# Equus caballus PHF5A – Isoform of F6VHY1, PHD finger protein 5A [A0A9L0S2Q2]

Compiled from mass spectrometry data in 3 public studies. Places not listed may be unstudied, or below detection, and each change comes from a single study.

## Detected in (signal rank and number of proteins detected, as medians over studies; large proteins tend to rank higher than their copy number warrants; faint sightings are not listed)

  myofibroblasts	no. 1900 of 3200 (1 study)
  left atrium	no. 1900 of 2800 (2 studies, 1700 to 2000)
  right atrium	no. 2100 of 3000 (1 study)